**PF3D7_0829600 Early transcribed membrane protein 8 in Plasmodium falciparum**

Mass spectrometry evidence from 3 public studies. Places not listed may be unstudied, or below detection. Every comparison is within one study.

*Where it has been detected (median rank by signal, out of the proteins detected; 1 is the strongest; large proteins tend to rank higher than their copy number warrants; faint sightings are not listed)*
  stage V gametocytes: no. 130 of 2300 (1 study)
  gametocytes: no. 1300 of 4300 (1 study)
  cultured cells: no. 2000 of 4100 (1 study)

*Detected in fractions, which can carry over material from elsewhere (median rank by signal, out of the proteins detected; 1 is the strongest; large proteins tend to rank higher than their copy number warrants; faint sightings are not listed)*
  gametocytes, 25-35% sucrose fraction: no. 160 of 1600 (1 study)

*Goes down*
  GID1 knockout vs wild type — Plasmodium falciparum parasites in cultured human red blood cells, whole cell lysate — 1.5-fold (n=5)
  GID2 knockout vs wild type — Plasmodium falciparum parasites in cultured human red blood cells, whole cell lysate — 1.8-fold (n=5)
  GD1 knockout vs wild type, day 3 — Plasmodium falciparum gametocytes in cultured human red blood cells — 2-fold (n=5)
  GD1 knockout vs wild type, day 5 — Plasmodium falciparum gametocytes in cultured human red blood cells — 4.3-fold (n=5)